== Caenorhabditis elegans ethe-1, ETHE1 (Human ETHylmalonic Encephalopathy) homolog [O17636] ==

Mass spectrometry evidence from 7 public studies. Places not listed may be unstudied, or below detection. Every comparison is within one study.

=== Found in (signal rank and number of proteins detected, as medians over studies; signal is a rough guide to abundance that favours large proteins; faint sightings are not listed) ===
* dauer larva; rank 810 of 3100 (1 study)
* whole organism; rank 2300 of 5200 (2 studies, 2200 to 2300)
* whole animal; rank 4000 of 6000 (1 study)

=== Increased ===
* added Sip1 vs no added chaperone [insoluble fraction of lysate from non-synchronized hsp-17 deletion Caenorhabditis elegans heated at 37 °C]: 1.6× (n=4)
* day 5 vs day 1 of adulthood, wild type [whole adult C. elegans worms]: 1.8× (n=4)
* day 15 vs day 1 of adulthood, wild type [whole adult C. elegans worms]: 1.9× (n=4)
* daf-2(e1370) vs wild type, both at day 15 of adulthood [whole adult C. elegans worms]: 2.1× (n=4)
* adult day 12 vs adult day 2, both control RNAi [whole adult Caenorhabditis elegans worms fed E. coli HT115]: 1.8× (n=5)
* vhl-1(ok161) mutant vs wild type [young adult Caenorhabditis elegans worms]: 3.2× (n=3)

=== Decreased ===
* L3 larvae (exiting dauer) vs dauer larvae [whole daf-2(e1370) mutant Caenorhabditis elegans larvae]: 27× (n=3)
* added Sip1 vs no added chaperone [soluble fraction of lysate from non-synchronized hsp-17 deletion Caenorhabditis elegans heated at 37 °C]: 1.6× (n=4)